## Tmem192, Transmembrane protein 192 in Rattus norvegicus

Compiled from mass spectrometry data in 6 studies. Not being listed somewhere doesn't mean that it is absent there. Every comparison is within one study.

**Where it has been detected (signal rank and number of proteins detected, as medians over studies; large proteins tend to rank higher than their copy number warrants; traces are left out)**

* NR8383 cells	no. 1100 of 6000 (1 study)
* bone marrow mesenchymal stromal cells	no. 4100 of 7300 (1 study)
* spinal cord	no. 4200 of 7100 (1 study)
* INS-1E cells	no. 6500 of 10000 (1 study)

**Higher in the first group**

* angiotumoroid (tumor cells plus microvascular fragments) vs tumor cell spheroid — angiotumoroids of primary rat breast tumor cells co-cultured with adipose-derived microvascular fragments in low-attachment culture vs spheroids of primary rat breast tumor cells grown in low-attachment culture — 1.8-fold (n=4)

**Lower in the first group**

* 7-day myotubes vs undifferentiated myoblasts — membrane-enriched fraction of rat L6 myoblast cell line differentiated into myotubes — 1.6-fold (n=3)

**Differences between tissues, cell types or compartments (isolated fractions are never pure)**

* membrane fraction vs total lysate — Rattus norvegicus INS-1E cells — 2.1-fold higher (n=3)